**Saccharomyces cerevisiae TPK2 (cAMP-dependent protein kinase type 2)**

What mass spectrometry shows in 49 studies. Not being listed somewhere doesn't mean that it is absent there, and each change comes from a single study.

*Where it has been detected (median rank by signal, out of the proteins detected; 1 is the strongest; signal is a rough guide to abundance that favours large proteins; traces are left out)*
- meiotic cells; no. 810 of 2600 (1 study)
- cultured cells; no. 1300 of 3500 (44 studies, middle half 1100 to 1900)
- colonies; no. 1700 of 2500 (1 study)

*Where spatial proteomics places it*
- nucleus; yeast cells

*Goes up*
- wild-type Saccharomyces cerevisiae cells grown in SCD medium | tunicamycin (4 h) vs untreated | 3.2x (n=4)
- wild-type Saccharomyces cerevisiae cells grown in SCD medium | rpn4 deletion vs wild type, both untreated | 1.8x (n=4)
- wild-type Saccharomyces cerevisiae cells grown in SCD medium | tunicamycin (4 h) vs untreated, in rpn4 deletion cells | 2.3x (n=4)
- Saccharomyces cerevisiae BY4741 cells | 2 h glycerol at 37°C vs glucose, wild type | 1.6x (n=4)
- Saccharomyces cerevisiae cells | ethanol vs glucose as carbon source, wild type | 3.5x (n=4)

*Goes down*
- Saccharomyces cerevisiae P1 strain colonies grown 4 days on GMA medium | psr1 psr2 double deletion vs wild type | 1.5x (n=3)
- diploid wine yeast Saccharomyces cerevisiae cultures grown in the glycerol evolution medium (glycerol, phenylalanine, threonine) | glycerol-evolved clones vs parental strain, grown in the glycerol evolution medium | 2x (n=3)
- Saccharomyces cerevisiae cells | 2 h recovery vs YPE growth, wild type | 1.5x (n=3)
- Saccharomyces cerevisiae W303-derived yeast cells | pho81 deletion vs wild type, both under phosphate starvation | 1.5x (n=3)